LAMP1, Probable glutamate carboxypeptidase LAMP1, Arabidopsis thaliana

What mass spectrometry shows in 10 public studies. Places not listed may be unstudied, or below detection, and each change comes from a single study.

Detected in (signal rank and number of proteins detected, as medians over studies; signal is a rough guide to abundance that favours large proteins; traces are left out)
- root: rank 2800 of 6600 (5 studies, 1200 to 3800)
- seedling: rank 3200 of 5400 (3 studies, 1900 to 3500)

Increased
- seeds of Arabidopsis thaliana accession Cvi-0; imbibed (48 h) vs after-ripened seeds, monosomal fraction: 2.7x (n=3)
- Arabidopsis thaliana Col-0 plants; nitrogen starvation vs control with nitrogen: 5.3x (n=4)

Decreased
- roots of 15-day-old Arabidopsis thaliana seedlings; ctu2 mutant vs wild type: 1.7x (n=6)
- roots of 14-day-old Arabidopsis thaliana seedlings grown on MS Gelzan plates; proUBQ10::sfGFP-MfnG (OMY-producing) vs wild type: 1.6x (n=3)